**nme9 (Thioredoxin domain-containing protein 6 isoform X1) in Danio rerio**

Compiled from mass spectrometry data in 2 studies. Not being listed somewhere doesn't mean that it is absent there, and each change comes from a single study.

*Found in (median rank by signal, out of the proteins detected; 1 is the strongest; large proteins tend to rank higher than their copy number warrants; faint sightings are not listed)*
sperm  #160 of 4700 (1 study)

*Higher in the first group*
day 14 (stationary phase) vs day 8 (exponential phase) [zebrafish PAC2 embryonic cell line cultured cells]: 1.6x (n=4)
day 28 (late stationary phase) vs day 4 (early exponential phase) [zebrafish PAC2 embryonic cell line cultured cells]: 2.5x (n=3)
day 18 (early stationary phase) vs day 7 (mid-exponential phase) [zebrafish PAC2 embryonic cell line cultured cells]: 2.4x (n=3)